TGF-β treatment of primary human kidney tubular epithelial cells (treated set 2)

Tubular epithelial cells from normal kidney tissue of nephrectomy patients were sorted for aquaporin-1 and grown for a few passages. They were then exposed to recombinant TGF-β for 48 h or left untreated. TGF-β drives fibrosis by promoting extracellular matrix production and a shift toward a mesenchymal, contractile phenotype.

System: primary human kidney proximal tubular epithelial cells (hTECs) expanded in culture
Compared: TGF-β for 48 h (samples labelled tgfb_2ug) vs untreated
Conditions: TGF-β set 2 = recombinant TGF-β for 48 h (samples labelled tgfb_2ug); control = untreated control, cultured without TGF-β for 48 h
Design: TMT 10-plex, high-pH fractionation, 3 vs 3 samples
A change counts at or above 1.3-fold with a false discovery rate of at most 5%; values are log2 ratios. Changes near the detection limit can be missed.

Of 9205 proteins compared, 53 were higher and 55 lower in “TGF-β set 2” than in “control”.

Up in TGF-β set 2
Protein phosphatase 1 regulatory subunit 14C (PPP1R14C)  +1.2, 3/3 agree
Leucine-rich repeat transmembrane protein FLRT2 (FLRT2)  +0.9, 3/3 agree
Transforming growth factor-beta-induced protein ig-h3 (TGFBI)  +0.9, 3/3 agree
Solute carrier organic anion transporter family member 2A1 (SLCO2A1)  +0.9, 3/3 agree
Calponin-1 (CNN1)  +0.9, 3/3 agree
NADPH oxidase 4 (NOX4)  +0.8, 3/3 agree
VWFA and cache domain-containing protein 1 (CACHD1)  +0.8, 3/3 agree
Glycine amidinotransferase, mitochondrial (GATM)  +0.7, 3/3 agree
Tetraspanin (TSPAN2)  +0.7, 3/3 agree
SH3 domain-binding glutamic acid-rich protein (SH3BGR)  +0.7, 3/3 agree
Epiplakin (EPPK1)  +0.7, 3/3 agree
Xylosyltransferase 1 (XYLT1)  +0.6, 3/3 agree
Tenascin (TNC)  +0.5, 3/3 agree
Amphoterin-induced protein 2 (AMIGO2)  +0.5, 3/3 agree
Involucrin (IVL)  +0.5, 3/3 agree
Uncharacterized protein ENSP00000471857 (M0R1G4)  +0.5, 3/3 agree
Forkhead box protein S1 (FOXS1)  +0.5, 3/3 agree
Inhibin beta A chain (INHBA)  +0.5, 3/3 agree
Endothelial lipase (LIPG)  +0.5, 3/3 agree
Desmoplakin (DSP)  +0.5, 3/3 agree
Polypeptide N-acetylgalactosaminyltransferase 16 (GALNT16)  +0.5, 3/3 agree
Equilibrative nucleoside transporter 1 (SLC29A1)  +0.5, 3/3 agree
Mitotic interactor and substrate of PLK1 (MISP)  +0.5, 3/3 agree
Peroxisomal acyl-coenzyme A oxidase 3 (ACOX3)  +0.5, 3/3 agree
Heat shock protein beta-1 (HSPB1)  +0.5, 3/3 agree
Podocalyxin (PODXL)  +0.5, 3/3 agree
Multiple epidermal growth factor-like domains protein 6 (MEGF6)  +0.5, 3/3 agree
Dihydropyrimidinase-related protein 1 (CRMP1)  +0.5, 3/3 agree
Carbohydrate sulfotransferase 11 (CHST11)  +0.5, 3/3 agree
Protein jagged-1 (JAG1)  +0.5, 3/3 agree
Transgelin (TAGLN)  +0.4, 3/3 agree
Sphingosine kinase 1 (SPHK1)  +0.4, 3/3 agree
Semaphorin-7A (SEMA7A)  +0.4, 3/3 agree
Prostaglandin G/H synthase 2 (PTGS2)  +0.4, 3/3 agree
Diacylglycerol kinase (DGKI)  +0.4, 3/3 agree
Junctophilin-2 (JPH2)  +0.4, 3/3 agree
3-hydroxy-3-methylglutaryl-coenzyme A reductase (HMGCR)  +0.4, 3/3 agree
Serine/threonine-protein kinase DCLK2 (DCLK2)  +0.4, 3/3 agree
Collagen alpha-1(V) chain (COL5A1)  +0.4, 3/3 agree
Single-stranded DNA-binding protein 3 (SSBP3)  +0.4, 3/3 agree
LIM and cysteine-rich domains protein 1 (LMCD1)  +0.4, 3/3 agree
Syndecan-1 (SDC1)  +0.4, 3/3 agree
Prolyl 4-hydroxylase subunit alpha-3 (P4HA3)  +0.4, 3/3 agree
Cyclin-dependent kinase 4 inhibitor B (CDKN2B)  +0.4, 3/3 agree
LIM domain kinase 2 (LIMK2)  +0.4, 3/3 agree
Cellular retinoic acid-binding protein 2 (CRABP2)  +0.4, 3/3 agree
Ankyrin repeat domain-containing protein 1 (ANKRD1)  +0.4, 3/3 agree
Golgi-associated plant pathogenesis-related protein 1 (GLIPR2)  +0.4, 3/3 agree
Sodium-dependent phosphate transport protein 2C (SLC34A3)  +0.4, 3/3 agree
Ectoderm-neural cortex protein 1 (ENC1)  +0.4, 3/3 agree
Serine/arginine-rich splicing factor 12 (SRSF12)  +0.4, 3/3 agree
Contactin-1 (CNTN1)  +0.4, 3/3 agree
Transcription factor JunB (JUNB)  +0.4, 3/3 agree

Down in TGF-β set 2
Aggrecan core protein (ACAN)  -1.0, 3/3 agree
Claudin-11 (CLDN11)  -0.9, 3/3 agree
Rac GTPase-activating protein 1 (RACGAP1)  -0.7, 3/3 agree
Protein Wnt-7a (WNT7A)  -0.7, 3/3 agree
Cytoplasmic dynein 1 intermediate chain 1 (DYNC1I1)  -0.7, 3/3 agree
Integrin beta-8 (ITGB8)  -0.7, 3/3 agree
Lumican (LUM)  -0.6, 3/3 agree
Carboxypeptidase A4 (CPA4)  -0.6, 3/3 agree
Pleckstrin homology-like domain family A member 1 (PHLDA1)  -0.6, 3/3 agree
Vascular cell adhesion protein 1 (VCAM1)  -0.6, 3/3 agree
Leptin receptor (LEPR)  -0.6, 3/3 agree
Cell migration-inducing and hyaluronan-binding protein (CEMIP)  -0.6, 3/3 agree
Equilibrative nucleobase transporter 1 (SLC43A3)  -0.6, 3/3 agree
V-type immunoglobulin domain-containing suppressor of T-cell activation (VSIR)  -0.6, 3/3 agree
Semaphorin-4C (SEMA4C)  -0.6, 3/3 agree
Prostacyclin synthase (PTGIS)  -0.5, 3/3 agree
C-type lectin domain family 4 member E (CLEC4E)  -0.5, 3/3 agree
Hyaluronan synthase 2 (HAS2)  -0.5, 3/3 agree
Matrix Gla protein (MGP)  -0.5, 3/3 agree
Putative ankyrin repeat domain-containing protein 20A3 (ANKRD20A3P)  -0.5, 3/3 agree
Lymphokine-activated killer T-cell-originated protein kinase (PBK)  -0.5, 3/3 agree
DENN domain-containing protein 2A (DENND2A)  -0.5, 3/3 agree
Tumor necrosis factor alpha-induced protein 2 (TNFAIP2)  -0.5, 3/3 agree
2-oxoglutarate dehydrogenase-like, mitochondrial (OGDHL)  -0.5, 3/3 agree
Sodium-dependent phosphate transport protein 2B (SLC34A2)  -0.5, 3/3 agree
Thymidine kinase, cytosolic (TK1)  -0.5, 3/3 agree
Secreted frizzled-related protein 1 (SFRP1)  -0.5, 3/3 agree
Tissue-type plasminogen activator (PLAT)  -0.5, 3/3 agree
Synaptotagmin-like protein 2 (SYTL2)  -0.5, 3/3 agree
Specifically androgen-regulated gene protein (SARG)  -0.4, 3/3 agree
Mothers against decapentaplegic homolog 3 (SMAD3)  -0.4, 3/3 agree
Sciellin (SCEL)  -0.4, 3/3 agree
Zinc finger protein 705A (ZNF705A)  -0.4, 3/3 agree
Opioid growth factor receptor-like protein 1 (OGFRL1)  -0.4, 3/3 agree
Kinetochore protein Nuf2 (NUF2)  -0.4, 3/3 agree
Apolipoprotein L3 (APOL3)  -0.4, 3/3 agree
DNA topoisomerase 2-alpha (TOP2A)  -0.4, 3/3 agree
Protein MGARP (MGARP)  -0.4, 3/3 agree
Lymphotoxin-beta (LTB)  -0.4, 3/3 agree
Peroxiredoxin-like 2C (PRXL2C)  -0.4, 3/3 agree
Contactin-associated protein 1 (CNTNAP1)  -0.4, 3/3 agree
Ras association domain-containing protein 6 (RASSF6)  -0.4, 3/3 agree
Nucleolar and spindle-associated protein 1 (NUSAP1)  -0.4, 3/3 agree
Proliferation marker protein Ki-67 (MKI67)  -0.4, 3/3 agree
Battenin (CLN3)  -0.4, 3/3 agree
Kinetochore protein Spc24 (SPC24)  -0.4, 3/3 agree
Perilipin-2 (PLIN2)  -0.4, 3/3 agree
Platelet-derived growth factor receptor alpha (PDGFRA)  -0.4, 3/3 agree
Extracellular sulfatase Sulf-1 (SULF1)  -0.4, 3/3 agree
Protein FAM83B (FAM83B)  -0.4, 3/3 agree
Sphingosine-1-phosphate transporter SPNS2 (SPNS2)  -0.4, 3/3 agree
Lysyl oxidase homolog 4 (LOXL4)  -0.4, 3/3 agree
X-linked retinitis pigmentosa GTPase regulator-interacting protein 1 (RPGRIP1)  -0.4, 3/3 agree
Protein furry homolog (FRY)  -0.4, 3/3 agree
PCNA-associated factor (PCLAF)  -0.4, 3/3 agree

TGFBI, NOX4, tenascin, calponin-1 and PPP1R14C increase, pointing to matrix and contractile programmes. Aggrecan, claudin-11, lumican and proliferation proteins such as RACGAP1, PBK, TK1 and NUF2 decrease, in line with the growth arrest that TGF-β causes in epithelial cells.